**frmR – Transcriptional repressor FrmR, Escherichia coli**

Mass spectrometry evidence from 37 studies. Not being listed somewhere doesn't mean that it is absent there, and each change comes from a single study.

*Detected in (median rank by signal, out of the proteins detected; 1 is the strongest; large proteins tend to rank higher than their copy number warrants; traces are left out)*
• cultured cells (Escherichia coli with Eggerthella lenta) | #640 of 1300 (1 study)
• cultured cells | #1000 of 2100 (30 studies, middle half 860 to 1200)
• cultured cells (Escherichia coli with Escherichia phage hildybeyeler) | #1200 of 2400 (1 study)
• biofilm | #1200 of 2200 (2 studies, 1200 to 1300)
• cultured cells (Escherichia coli with Escherichia virus T7) | #1400 of 2700 (1 study)

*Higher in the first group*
• Escherichia coli K-12 DH5α cells grown in M9LB medium | exponential phase vs lag phase | 1.5-fold (n=3)

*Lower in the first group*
• uropathogenic Escherichia coli CFT073 cells grown in MOPS glucose minimal medium | aerobic vs anaerobic growth, wild type | 1.6-fold (n=3)
• Escherichia coli K-12 MG1655 cultures | 5x rnpA49 amplification vs rnpA49 parent, both at 40 C | 1.3-fold (n=2)

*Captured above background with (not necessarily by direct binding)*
• pull-downs from Escherichia coli MG1655 lysate with immobilized DXPS-ABP 1 adducts | DXPS-ABP 1 adduct pull-down vs biotin control | 3.8-fold (n=3, technical repeats)